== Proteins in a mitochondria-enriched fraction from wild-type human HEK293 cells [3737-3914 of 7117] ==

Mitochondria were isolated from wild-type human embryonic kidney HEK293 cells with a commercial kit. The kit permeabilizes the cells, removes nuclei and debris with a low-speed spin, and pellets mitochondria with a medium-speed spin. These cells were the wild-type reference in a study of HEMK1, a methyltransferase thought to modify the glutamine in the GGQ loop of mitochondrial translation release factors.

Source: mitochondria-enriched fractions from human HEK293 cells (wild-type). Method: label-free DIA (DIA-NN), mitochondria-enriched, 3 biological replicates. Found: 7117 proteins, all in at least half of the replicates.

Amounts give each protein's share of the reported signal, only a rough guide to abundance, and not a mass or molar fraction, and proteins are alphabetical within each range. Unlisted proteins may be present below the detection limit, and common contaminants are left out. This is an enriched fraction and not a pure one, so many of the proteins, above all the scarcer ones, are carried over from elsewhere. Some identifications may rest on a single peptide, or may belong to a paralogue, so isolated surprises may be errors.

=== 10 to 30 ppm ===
AAMP (Angio-associated migratory cell protein) [Q13685]; ABCC5 (ATP-binding cassette sub-family C member 5) [O15440]; AGO2 (Protein argonaute-2) [Q9UKV8]; ANKRD26 (Ankyrin repeat domain-containing protein 26) [Q9UPS8]; AP1G2 (AP-1 complex subunit gamma-like 2) [O75843]; ARAP1 (Arf-GAP with Rho-GAP domain, ANK repeat and PH domain-containing protein 1) [Q96P48]; ARHGAP35 (Rho GTPase-activating protein 35) [Q9NRY4]; ARRDC1 (Arrestin domain-containing protein 1) [Q8N5I2].
ASCC1 (Activating signal cointegrator 1 complex subunit 1) [Q8N9N2]; ASNS (Asparagine synthetase [glutamine-hydrolyzing]) [P08243]; B3GNT2 (N-acetyllactosaminide beta-1,3-N-acetylglucosaminyltransferase 2) [Q9NY97]; BCAS2 (Pre-mRNA-splicing factor SPF27) [O75934]; BCORL1 (BCL-6 corepressor-like protein 1) [Q5H9F3]; BEND3 (BEN domain-containing protein 3) [Q5T5X7]; BPNT1 (3'(2'),5'-bisphosphate nucleotidase 1) [O95861]; BRD8 (Bromodomain-containing protein 8) [Q9H0E9].
BTN3A3 (Butyrophilin subfamily 3 member A3) [O00478]; BUD13 (BUD13 homolog) [Q9BRD0]; C2CD5 (C2 domain-containing protein 5) [Q86YS7]; CASP8 (Caspase-8) [Q14790]; CCDC22 (Coiled-coil domain-containing protein 22) [O60826]; CDCA7L (Cell division cycle-associated 7-like protein) [Q96GN5]; CENPU (Centromere protein U) [Q71F23]; CEP63 (Centrosomal protein of 63 kDa) [Q96MT8].
CHMP2A (Charged multivesicular body protein 2a) [O43633]; CIR1 (Corepressor interacting with RBPJ 1) [Q86X95]; CMTR1 (Cap-specific mRNA (nucleoside-2'-O-)-methyltransferase 1) [Q8N1G2]; COG4 (Conserved oligomeric Golgi complex subunit 4) [Q9H9E3]; COG8 (Conserved oligomeric Golgi complex subunit 8) [Q96MW5]; COLGALT2 (Procollagen galactosyltransferase 2) [Q8IYK4]; CTCF (Transcriptional repressor CTCF) [P49711]; CTNNBL1 (Beta-catenin-like protein 1) [Q8WYA6].
CUL7 (Cullin-7) [Q14999]; CZIB (CXXC motif containing zinc binding protein) [Q9NWV4]; DACH1 (Dachshund homolog 1) [Q9UI36]; DAP (Death-associated protein 1) [P51397]; DCBLD2 (Discoidin, CUB and LCCL domain-containing protein 2) [Q96PD2]; DDAH1 (N(G),N(G)-dimethylarginine dimethylaminohydrolase 1) [O94760]; DDX51 (ATP-dependent RNA helicase DDX51) [Q8N8A6]; DHFR (Dihydrofolate reductase) [P00374].
DHRS3 (Short-chain dehydrogenase/reductase 3) [O75911]; DNAJB4 (DnaJ homolog subfamily B member 4) [Q9UDY4]; DNAJC17 (DnaJ homolog subfamily C member 17) [Q9NVM6]; DNMT3A (DNA (cytosine-5)-methyltransferase 3A) [Q9Y6K1]; DOCK1 (Dedicator of cytokinesis protein 1) [Q14185]; DRG2 (Developmentally-regulated GTP-binding protein 2) [P55039]; DSC2 (Desmocollin-2) [Q02487]; DSE (Dermatan-sulfate epimerase) [Q9UL01].
EFNB1 (Ephrin-B1) [P98172]; EIF2B4 (Translation initiation factor eIF2B subunit delta) [Q9UI10]; EIF4A2 (Eukaryotic initiation factor 4A-II) [Q14240]; ELMO2 (Engulfment and cell motility protein 2) [Q96JJ3]; ENPP7 (Ectonucleotide pyrophosphatase/phosphodiesterase family member 7) [Q6UWV6]; ERH (Enhancer of rudimentary homolog) [P84090]; ERN1 (Serine/threonine-protein kinase/endoribonuclease IRE1) [O75460]; FAM13A (Protein FAM13A) [O94988].
FAM168A (Protein FAM168A) [Q92567]; FAM210A (Protein FAM210A) [Q96ND0]; FANCI (Fanconi anemia group I protein) [Q9NVI1]; FARP2 (FERM, ARHGEF and pleckstrin domain-containing protein 2) [O94887]; GDI1 (Rab GDP dissociation inhibitor alpha) [P31150]; GLA (Alpha-galactosidase A) [P06280]; GMFB (Glia maturation factor beta) [P60983]; GNAT1 (Guanine nucleotide-binding protein G(t) subunit alpha-1) [P11488].
GNG10 (Guanine nucleotide-binding protein G(I)/G(S)/G(O) subunit gamma-10) [P50151]; GRID1 (Glutamate receptor ionotropic, delta-1) [Q9ULK0]; GTF2B (Transcription initiation factor IIB) [Q00403]; H3C1 (Histone H3.1) [P68431]; HEATR5A (HEAT repeat-containing protein 5A) [Q86XA9]; HNRNPDL (Heterogeneous nuclear ribonucleoprotein D-like) [O14979]; HNRNPH2 (Heterogeneous nuclear ribonucleoprotein H2) [P55795]; HSPA12A (Heat shock 70 kDa protein 12A) [O43301].
HSPA2 (Heat shock-related 70 kDa protein 2) [P54652]; INTS11 (Integrator complex subunit 11) [Q5TA45]; INTS13 (Integrator complex subunit 13) [Q9NVM9]; ITPA (Inosine triphosphate pyrophosphatase) [Q9BY32]; JMJD8 (JmjC domain-containing protein 8) [Q96S16]; JMY (Junction-mediating and -regulatory protein) [Q8N9B5]; KIF1A (Kinesin-like protein KIF1A) [Q12756]; KLC1 (Kinesin light chain 1) [Q07866].
KPNA5 (Importin subunit alpha-6) [O15131]; KRI1 (Protein KRI1 homolog) [Q8N9T8]; LDLR (Low-density lipoprotein receptor) [P01130]; LIFR (Leukemia inhibitory factor receptor) [P42702]; LLGL2 (LLGL scribble cell polarity complex component 2) [Q6P1M3]; LRFN4 (Leucine-rich repeat and fibronectin type-III domain-containing protein 4) [Q6PJG9]; MAPK14 (Mitogen-activated protein kinase 14) [Q16539]; MBNL2 (Muscleblind-like protein 2) [Q5VZF2].
MED4 (Mediator of RNA polymerase II transcription subunit 4) [Q9NPJ6]; MGAT4B (Alpha-1,3-mannosyl-glycoprotein 4-beta-N-acetylglucosaminyltransferase B) [Q9UQ53]; MIOS (GATOR2 complex protein MIOS) [Q9NXC5]; MMAA (Methylmalonic aciduria type A protein, mitochondrial) [Q8IVH4]; MPPE1 (Metallophosphoesterase 1) [Q53F39]; MRPL46 (Large ribosomal subunit protein mL46) [Q9H2W6]; MSI2 (RNA-binding protein Musashi homolog 2) [Q96DH6]; MTG1 (Mitochondrial ribosome-associated GTPase 1) [Q9BT17].
MVB12B (Multivesicular body subunit 12B) [Q9H7P6]; NAA16 (N-alpha-acetyltransferase 16, NatA auxiliary subunit) [Q6N069]; NAGLU (Alpha-N-acetylglucosaminidase) [P54802]; NCAPH (Condensin complex subunit 2) [Q15003]; NEURL4 (Neuralized-like protein 4) [Q96JN8]; NME7 (Nucleoside diphosphate kinase homolog 7) [Q9Y5B8]; NT5C (5'(3')-deoxyribonucleotidase, cytosolic type) [Q8TCD5]; NUDCD2 (NudC domain-containing protein 2) [Q8WVJ2].
ORC2 (Origin recognition complex subunit 2) [Q13416]; ORC4 (Origin recognition complex subunit 4) [O43929]; OTULIN (Ubiquitin thioesterase otulin) [Q96BN8]; P4HTM (Transmembrane prolyl 4-hydroxylase) [Q9NXG6]; PAPSS2 (Bifunctional 3'-phosphoadenosine 5'-phosphosulfate synthase 2) [O95340]; PARL (Presenilin-associated rhomboid-like protein, mitochondrial) [Q9H300]; PET117 (Protein PET117 homolog, mitochondrial) [Q6UWS5]; PLA2G15 (Lysosomal phospholipase A and acyltransferase) [Q8NCC3].
PLAA (Phospholipase A-2-activating protein) [Q9Y263]; PLD2 (Phospholipase D2) [O14939]; PLRG1 (Pleiotropic regulator 1) [O43660]; POLD2 (DNA polymerase delta subunit 2) [P49005]; PPFIA1 (Liprin-alpha-1) [Q13136]; PPME1 (Protein phosphatase methylesterase 1) [Q9Y570]; PPWD1 (Peptidylprolyl isomerase domain and WD repeat-containing protein 1) [Q96BP3]; PRIM2 (DNA primase large subunit) [P49643].
PRODH (Proline dehydrogenase 1, mitochondrial) [O43272]; PUM1 (Pumilio homolog 1) [Q14671]; RAB22A (Ras-related protein Rab-22A) [Q9UL26]; RAB3A (Ras-related protein Rab-3A) [P20336]; RAI1 (Retinoic acid-induced protein 1) [Q7Z5J4]; RASA3 (Ras GTPase-activating protein 3) [Q14644]; RBM6 (RNA-binding protein 6) [P78332]; REXO4 (RNA exonuclease 4) [Q9GZR2].
RHBDD2 (Rhomboid domain-containing protein 2) [Q6NTF9]; RNFT1 (E3 ubiquitin-protein ligase RNFT1) [Q5M7Z0]; RTN4 (Reticulon-4) [Q9NQC3]; RUSC1 (AP-4 complex accessory subunit RUSC1) [Q9BVN2]; RWDD4 (RWD domain-containing protein 4) [Q6NW29]; SDAD1 (Protein SDA1 homolog) [Q9NVU7]; SDC1 (Syndecan-1) [P18827]; SEC11C (Signal peptidase complex catalytic subunit SEC11C) [Q9BY50].
SEPHS1 (Selenide, water dikinase 1) [P49903]; SETD3 (Actin-histidine N-methyltransferase) [Q86TU7]; SGMS2 (Phosphatidylcholine:ceramide cholinephosphotransferase 2) [Q8NHU3]; SHOC2 (Leucine-rich repeat protein SHOC-2) [Q9UQ13]; SLC17A5 (Sialin) [Q9NRA2]; SLC20A2 (Sodium-dependent phosphate transporter 2) [Q08357]; SLC22A23 (Solute carrier family 22 member 23) [A1A5C7]; SLC27A1 (Long-chain fatty acid transport protein 1) [Q6PCB7].
SLC30A5 (Proton-coupled zinc antiporter SLC30A5) [Q8TAD4]; SLC39A13 (Zinc transporter ZIP13) [Q96H72]; SLC7A2 (Cationic amino acid transporter 2) [P52569]; SNX19 (Sorting nexin-19) [Q92543]; SSBP3 (Single-stranded DNA-binding protein 3) [Q9BWW4]; TARBP2 (RISC-loading complex subunit TARBP2) [Q15633]; TBK1 (Serine/threonine-protein kinase TBK1) [Q9UHD2]; THOC3 (THO complex subunit 3) [Q96J01].
TIPRL (TIP41-like protein) [O75663]; TLE1 (Transducin-like enhancer protein 1) [Q04724]; TMEM167A (Protein kish-A) [Q8TBQ9]; TMEM41B (Transmembrane protein 41B) [Q5BJD5]; TMTC4 (Protein O-mannosyl-transferase TMTC4) [Q5T4D3]; TOMM22 (Mitochondrial import receptor subunit TOM22 homolog) [Q9NS69]; TRAF2 (TNF receptor-associated factor 2) [Q12933]; TRAPPC2L (Trafficking protein particle complex subunit 2-like protein) [Q9UL33].
TRIM24 (Transcription intermediary factor 1-alpha) [O15164]; TRMT6 (tRNA (adenine(58)-N(1))-methyltransferase non-catalytic subunit TRM6) [Q9UJA5]; TSR1 (Pre-rRNA-processing protein TSR1 homolog) [Q2NL82]; TTC4 (Tetratricopeptide repeat protein 4) [O95801]; UBE2D1 (Ubiquitin-conjugating enzyme E2 D1) [P51668]; UBE4B (Ubiquitin conjugation factor E4 B) [O95155]; UBFD1 (Ubiquitin domain-containing protein UBFD1) [O14562]; UQCC2 (Ubiquinol-cytochrome c reductase complex assembly factor 2) [Q9BRT2].
USP24 (Ubiquitin carboxyl-terminal hydrolase 24) [Q9UPU5]; UTP15 (U3 small nucleolar RNA-associated protein 15 homolog) [Q8TED0]; UTP23 (rRNA-processing protein UTP23 homolog) [Q9BRU9]; WAPL (Wings apart-like protein homolog) [Q7Z5K2]; WASHC4 (WASH complex subunit 4) [Q2M389]; WDR41 (WD repeat-containing protein 41) [Q9HAD4]; WDR77 (Methylosome protein WDR77) [Q9BQA1]; XPNPEP1 (Xaa-Pro aminopeptidase 1) [Q9NQW7].
ZBTB10 (Zinc finger and BTB domain-containing protein 10) [Q96DT7]; ZNRF2 (E3 ubiquitin-protein ligase ZNRF2) [Q8NHG8].